Title: GIMAP6 GTPase IMAP family member 6 in Homo sapiens

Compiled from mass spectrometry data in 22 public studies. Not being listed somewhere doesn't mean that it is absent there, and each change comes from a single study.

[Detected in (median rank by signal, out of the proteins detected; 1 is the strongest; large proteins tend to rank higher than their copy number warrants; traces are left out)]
- Jurkat cells [rank 3800 of 7500 (5 studies, 2000 to 5400)]
- CD8+ CAR-T cells [rank 3600 of 6400 (1 study)]
- MOLT-4 cells [rank 3400 of 5600 (2 studies, 2900 to 3800)]
- placenta barrier model [rank 3800 of 7000 (1 study)]
- lung microvascular endothelial cells [rank 3200 of 4600 (1 study)]
- T-ALL cells [rank 4300 of 7500 (1 study)]
- peripheral blood mononuclear cells [rank 4200 of 6600 (1 study)]
- TEX cells [rank 4500 of 6800 (1 study)]
- mobilized peripheral blood CD34+ cells [rank 5300 of 8300 (1 study)]
- endothelial colony forming cells [rank 5300 of 8300 (1 study)]
- aortic endothelial cells [rank 5500 of 8600 (1 study)]
- kidney endothelial cells [rank 5900 of 8500 (1 study)]

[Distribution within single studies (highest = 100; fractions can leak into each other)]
- PEER cells 100, CCRF-HSB-2 cells 96, DND-41 cells 93, TALL-104 cells 73, down to COG-LL-319h cells 8
- Jurkat cells 100

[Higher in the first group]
- primary B cells isolated from human peripheral blood and cultured | EBV infection (4 days) vs uninfected | 7.9-fold (n=3)
- primary B cells isolated from human peripheral blood and cultured | EBV infection (7 days) vs uninfected | 15-fold (n=3)
- primary B cells isolated from human peripheral blood and cultured | EBV infection (14 days) vs uninfected | 18-fold (n=3)
- primary B cells isolated from human peripheral blood and cultured | EBV infection (28 days) vs uninfected | 8.9-fold (n=3)
- cultured human brain endothelial cells | interferon gamma vs untreated | 1.5-fold (n=3)
- human SEM B-cell acute lymphoblastic leukemia cells carrying an auxin-inducible degron on CTCF | CTCF degradation by IAA (48 h) vs untreated | 1.5-fold (n=3)

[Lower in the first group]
- bioprinted 3D vascularized placenta barrier tissue models made from primary human trophoblasts and stroma cells | late-stage vs early-stage model | 5.9-fold (n=3)
- in vitro stimulated primary human T cells | chronic vs acute stimulation at day 6 | 2.7-fold (n=3)
- in vitro stimulated primary human T cells | chronic vs acute stimulation at day 8 | 6.2-fold (n=3)

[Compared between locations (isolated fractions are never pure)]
- Homo sapiens CD4+ T cells | nucleus vs cytosol, resting cells | 5.1-fold lower (n=3)
- Homo sapiens CD4+ T cells | membrane/organelle fraction vs cytosol, resting cells | 2.7-fold lower (n=3)
- Homo sapiens | immortalized HCMEC/D3 cells vs primary HBMVEC | 29-fold lower (n=3)